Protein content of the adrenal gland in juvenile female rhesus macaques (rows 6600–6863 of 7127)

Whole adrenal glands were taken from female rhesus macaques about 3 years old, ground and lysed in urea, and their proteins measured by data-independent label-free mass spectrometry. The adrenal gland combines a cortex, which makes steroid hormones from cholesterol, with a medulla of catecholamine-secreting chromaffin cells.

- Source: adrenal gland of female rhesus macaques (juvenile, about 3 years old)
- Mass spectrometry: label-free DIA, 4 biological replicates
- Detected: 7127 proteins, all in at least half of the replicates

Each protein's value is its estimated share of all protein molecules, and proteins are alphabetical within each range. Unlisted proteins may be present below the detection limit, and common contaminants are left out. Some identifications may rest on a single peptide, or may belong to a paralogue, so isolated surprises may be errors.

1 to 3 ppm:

| Gene or accession | Name |
| --- | --- |
| A0A1C9J7S5 | Lymphocyte function-associated antigen 3 |
| A0A1D5Q3Z4 |  |
| A0A1D5Q4N7 |  |
| A0A1D5Q5Y3 |  |
| A0A1D5Q6A8 |  |
| A0A1D5QD00 |  |
| A0A1D5QD88 |  |
| A0A1D5QE17 |  |
| A0A1D5QEQ1 |  |
| A0A1D5QFX9 |  |
| A0A1D5QG72 |  |
| A0A1D5QGM1 |  |
| A0A1D5QJR5 |  |
| A0A1D5QKV1 |  |
| A0A1D5QMD4 |  |
| A0A1D5QNE0 |  |
| A0A1D5QQY2 |  |
| A0A1D5QRF5 |  |
| A0A1D5QTV6 |  |
| A0A1D5QW19 |  |
| A0A1D5QX55 |  |
| A0A1D5QZX3 |  |
| A0A1D5R280 |  |
| A0A1D5R3Z0 |  |
| A0A1D5R724 |  |
| A0A1D5RD58 |  |
| A0A1D5RG94 |  |
| A0A1D5RKB6 |  |
| A0A1D5RL41 |  |
| AATF | Apoptosis antagonizing transcription factor |
| ABCA6 | ATP binding cassette subfamily A member 6 |
| ABHD17A | palmitoyl-protein hydrolase |
| ABHD17B | Alpha/beta hydrolase domain-containing protein 17B |
| ADCY6 | Adenylate cyclase type 6 |
| ADGRE5 | Adhesion G protein-coupled receptor E5 |
| AGO3 | Protein argonaute-3 |
| AKAP13 | A-kinase anchor protein 13 |
| ANAPC13 | Anaphase-promoting complex subunit 13 |
| ANKRD13D | Ankyrin repeat domain 13D |
| ANKS3 | Ankyrin repeat and sterile alpha motif domain containing 3 |
| AP4B1 | AP complex subunit beta |
| APBB1 | Amyloid beta protein binding family B member 1 |
| ARMC9 | LisH domain-containing protein ARMC9 |
| ATG12 | Ubiquitin-like protein ATG12 |
| ATP9A | Phospholipid-transporting ATPase |
| ATP9B | Phospholipid-transporting ATPase |
| B3GNT2 | Hexosyltransferase |
| B3GNT7 | Hexosyltransferase |
| B6CJY9 | Toll-like receptor 2 |
| BOD1 | Biorientation of chromosomes in cell division 1 |
| BRD7 | Bromodomain containing 7 |
| BRD8 | Bromodomain-containing protein 8 |
| C12H2orf88 | Small membrane A-kinase anchor protein |
| C3H7orf50 | Chromosome 3 C7orf50 homolog |
| CALHM5 | Calcium homeostasis modulator family member 5 |
| CAMK2A | calcium/calmodulin-dependent protein kinase |
| CAMKK2 | calcium/calmodulin-dependent protein kinase |
| CANT1 | Soluble calcium-activated nucleotidase 1 |
| CAV2 | Caveolin |
| CD5L | CD5 molecule like |
| CDC42EP2 | Cdc42 effector protein 2 |
| CDC42SE1 | CDC42 small effector protein 1 |
| CDK16 | cyclin-dependent kinase |
| CEP250 | Centrosomal protein 250 |
| CFHR2 | Complement factor H related 5 |
| CHL1 | Neural cell adhesion molecule L1-like protein |
| CLCN2 | Chloride channel protein 2 |
| CMTM6 | CKLF like MARVEL transmembrane domain containing 6 |
| COL8A1 | Collagen type VIII alpha 1 chain |
| CPT1B | Carnitine O-palmitoyltransferase 1, muscle isoform |
| CTTNBP2NL | CTTNBP2 N-terminal like |
| CWF19L2 | CWF19-like protein 2 |
| CYP4F11 | Cytochrome P450 family 4 subfamily F member 11 |
| DAGLB | Diacylglycerol lipase-beta |
| DGKK | Diacylglycerol kinase |
| DNTTIP1 | Deoxynucleotidyltransferase terminal-interacting protein 1 |
| EDC3 | Enhancer of mRNA-decapping protein 3 |
| EGK_00057 | UV-stimulated scaffold protein A |
| EGK_01111 | Round spermatid basic protein 1 |
| EGK_03028 | MICAL-like protein 1 |
| EGK_03882 | Ras association domain-containing protein 3 |
| EGK_04409 | Origin recognition complex subunit 4 |
| EGK_05020 | Peroxidasin |
| EGK_08530 | Uncharacterized protein |
| EGK_10274 | Epidermal growth factor receptor substrate 15-like 1 |
| EGK_11446 | Myotubularin-related protein 14 |
| EGK_14929 | Cullin-9 |
| EGK_17177 | pancreatic elastase II |
| EGK_17261 | Hflx-type G domain-containing protein |
| EGK_18082 | E3 ubiquitin-protein ligase MIB1 |
| EGK_21029 | Iduronate 2-sulfatase |
| ENKD1 | Glucose-fructose oxidoreductase domain-containing protein 2 |
| EPN3 | Epsin 3 |
| ERCC1 | DNA excision repair protein ERCC-1 |
| ERI1 | 3'-5' exoribonuclease 1 |
| EXTL3 | Exostosin-like 3 |
| F1D887 | Anti-quaternary epitope monoclonal antibody heavy chain |
| F5 | Coagulation factor V |
| F6QJ72 |  |
| F6QKR4 |  |
| F6S1Y6 |  |
| F6S5A2 |  |
| F6U360 |  |
| F6VY60 |  |
| F6YS32 |  |
| F7C956 |  |
| F7EXI4 |  |
| F7FYY3 |  |
| F7GQQ9 |  |
| F7GXT9 |  |
| F7H3Z3 |  |
| F7HCK6 |  |
| F7HDZ9 |  |
| F7HLW2 |  |
| FAM83D | Probable ATP-dependent RNA helicase DHX35 |
| FITM1 | Fat storage-inducing transmembrane protein 1 |
| FMNL1 | Formin like 1 |
| FNDC3B | Fibronectin type III domain-containing protein 3B |
| GALNT1 | Polypeptide N-acetylgalactosaminyltransferase |
| GALNT7 | Polypeptide N-acetylgalactosaminyltransferase |
| GTF2H4 | General transcription factor IIH subunit 4 |
| GTPBP10 | GTP-binding protein 10 |
| HAGHL | Hydroxyacylglutathione hydrolase like |
| HERC1 | HECT-type E3 ubiquitin transferase |
| HID1 | HID1 domain containing |
| HK3 | Hexokinase-3 |
| HPS5 | Hermansky-Pudlak syndrome 5 protein homolog |
| HSF1 | Heat shock transcription factor 1 |
| IGSF3 | Immunoglobulin superfamily member 3 |
| IMPA2 | Inositol-1-monophosphatase |
| ITGAM | Integrin subunit alpha M |
| JMJD7 | Bifunctional peptidase and (3S)-lysyl hydroxylase JMJD7 |
| KIAA1671 | KIAA1671 |
| LANCL3 | LanC-like protein 3 |
| LARP4 | La ribonucleoprotein 4 |
| LENG8 | Leukocyte receptor cluster member 8 |
| LGI3 | Leucine rich repeat LGI family member 3 |
| LOC707197 | Golgin subfamily A conserved domain-containing protein |
| LOC719690 | Unconventional myosin-IXb |
| LOC719702 | Ig-like domain-containing protein |
| LRCH1 | Leucine rich repeats and calponin homology domain containing 1 |
| LRRC32 | Transforming growth factor beta activator LRRC32 |
| LSR | Lipolysis stimulated lipoprotein receptor |
| LURAP1 | Leucine rich adaptor protein 1 |
| LYAR | Cell growth-regulating nucleolar protein |
| MAD2L1 | Mitotic spindle assembly checkpoint protein MAD2A |
| MAP6 | Microtubule-associated protein 6 isoform 2 |
| MAU2 | MAU2 chromatid cohesion factor homolog |
| MCC | MCC regulator of WNT signaling pathway |
| MED27 | Mediator of RNA polymerase II transcription subunit 27 |
| MON1A | Vacuolar fusion protein MON1 homolog |
| MRS2 | Magnesium transporter |
| MSR1 | Macrophage scavenger receptor 1 |
| MTHFD2 | Tetrahydrofolate dehydrogenase/cyclohydrolase NAD(P)-binding domain-containing protein |
| MYCT1 | MYC target 1 |
| MYD88 | Myeloid differentiation primary response protein MyD88 |
| MYL11 | Myosin light chain 11 |
| N4BP1 | NEDD4-binding protein 1 |
| NACC1 | Nucleus accumbens associated 1 |
| NCF2 | Neutrophil cytosol factor 2 |
| NCF4 | Neutrophil cytosol factor 4 |
| NCS1 | Neuronal calcium sensor 1 |
| NGDN | Neuroguidin |
| NINJ1 | Ninjurin-1 |
| NLE1 | Notchless protein homolog 1 |
| NOSIP | Nitric oxide synthase-interacting protein |
| NOX3 | NADPH oxidase 3 |
| NPDC1 | Neural proliferation, differentiation and control 1 |
| NRCAM | Neuronal cell adhesion molecule |
| NUMBL | NUMB like endocytic adaptor protein |
| OAF | Out at first protein homolog |
| PAXX | PAXX non-homologous end joining factor |
| PEX12 | Peroxisome assembly protein 12 |
| PEX2 | Peroxisome biogenesis factor 2 |
| PGPEP1 | Pyroglutamyl-peptidase I |
| PICK1 | PRKCA-binding protein |
| PLA2G4A | Phospholipase A2 |
| PLCD4 | Phosphoinositide phospholipase C |
| PLEKHA2 | Pleckstrin homology domain containing A2 |
| PLXNA1 | Plexin-A1 |
| POLB | DNA polymerase |
| POLD3 | DNA polymerase delta subunit 3 |
| POLG | DNA polymerase subunit gamma-1 |
| PPP1R3E | Protein phosphatase 1 regulatory subunit 3E |
| PPP4R3B | Protein phosphatase 4 regulatory subunit 3B |
| PRKCI | Protein kinase C |
| PRPF39 | Pre-mRNA processing factor 39 |
| PSME4 | Proteasome activator subunit 4 |
| PSMG4 | Proteasome assembly chaperone 4 |
| PSTPIP2 | Proline-serine-threonine phosphatase interacting protein 2 |
| PTPRE | Receptor-type tyrosine-protein phosphatase |
| QPCT | Glutaminyl-peptide cyclotransferase |
| RANGRF | Ran guanine nucleotide release factor |
| RAP1GAP | RAP1 GTPase activating protein |
| RAPGEF1 | CRK SH3-binding GNRP |
| RAPGEF5 | Rap guanine nucleotide exchange factor 5 |
| RGS3 | Regulator of G-protein signaling 3 |
| RIMBP2 | RIMS-binding protein 2 |
| RIOK1 | Serine/threonine-protein kinase RIO1 |
| RIOX2 | Bifunctional lysine-specific demethylase and histidyl-hydroxylase |
| RIT1 | small monomeric GTPase |
| RNF149 | E3 ubiquitin-protein ligase RNF149 |
| RPF2 | Ribosome production factor 2 homolog |
| RREB1 | Ras-responsive element-binding protein 1 |
| RSPO3 | R-spondin-3 |
| RTF2 | Replication termination factor 2 |
| RTL1 | Retrotransposon Gag like 1 |
| RTTN | Rotatin |
| RUNDC1 | RUN domain-containing protein 1 |
| SARM1 | NAD(+) hydrolase SARM1 |
| SCN9A | Sodium channel protein |
| SEMA4D | Semaphorin 4D |
| SETD1A | [histone H3]-lysine(4) N-methyltransferase |
| SHKBP1 | SH3KBP1-binding protein 1 |
| SIDT1 | SID1 transmembrane family member 1 |
| SIRT4 | NAD-dependent protein lipoamidase sirtuin-4, mitochondrial |
| SKAP2 | Src kinase-associated phosphoprotein 2 |
| SLC16A3 | Solute carrier family 16 member 3 |
| SLC4A4 | Anion exchange protein |
| SLC7A14 | Putative cationic amino acid transporter |
| SNIP1 | Smad nuclear-interacting protein 1 |
| SNX32 | Sorting nexin |
| SPEN | Msx2-interacting protein |
| SPNS1 | Protein spinster homolog 1 |
| SRP54 | Signal recognition particle 54 kDa protein |
| ST3GAL5 | Lactosylceramide alpha-2,3-sialyltransferase |
| STAB1 | Stabilin-1 |
| SUGP1 | SURP and G-patch domain-containing protein 1 |
| SULT4A1 | Sulfotransferase |
| SYBU | Syntabulin |
| SYDE1 | Rho GTPase-activating protein SYDE1 |
| TAF15 | TATA-box binding protein associated factor 15 |
| TAF7 | Transcription initiation factor TFIID subunit 7 |
| TGIF2 | RAB5-interacting protein isoform a |
| THEMIS2 | Thymocyte selection associated family member 2 |
| THSD7A | Thrombospondin type-1 domain-containing protein 7A |
| TMEM200A | Transmembrane protein 200A |
| TMEM41B | Transmembrane protein 41B |
| TMLHE | Trimethyllysine dioxygenase, mitochondrial |
| TNFRSF6B | TNF receptor superfamily member 6b |
| TOMM34 | Mitochondrial import receptor subunit TOM34 |
| TRIM33 | E3 ubiquitin-protein ligase TRIM33 |
| TRIM47 | E3 ubiquitin-protein ligase TRIM47 |
| TRMU | Mitochondrial tRNA-specific 2-thiouridylase 1 |
| TRUB2 | TruB pseudouridine synthase family member 2 |
| TTC28 | Tetratricopeptide repeat protein 28 |
| TTPAL | Alpha-tocopherol transfer protein-like |
| TUBGCP4 | Gamma-tubulin complex component |
| UBE3D | E3 ubiquitin-protein ligase E3D |
| UGCG | Ceramide glucosyltransferase |
| UPF3B | UPF3B regulator of nonsense mediated mRNA decay |
| UXS1 | UDP-glucuronic acid decarboxylase 1 |
| WDR47 | WD repeat domain 47 |
| ZBTB7A | Zinc finger and BTB domain-containing protein 7A |
| ZDHHC21 | Palmitoyltransferase |
| ZER1 | Protein zer-1 homolog |
| ZFAND1 | Zinc finger AN1-type containing 1 |
| ZFP91 | E3 ubiquitin-protein ligase ZFP91 |
| ZFYVE27 | Protrudin |
| ZHX1 | Zinc fingers and homeoboxes protein 1 |
| ZMYND11 | Zinc finger MYND domain-containing protein 11 |
| ZNF185 | Zinc finger protein 185 with LIM domain |
| ZNF771 | Zinc finger protein 771 |
| ZNHIT2 | Zinc finger HIT-type containing 2 |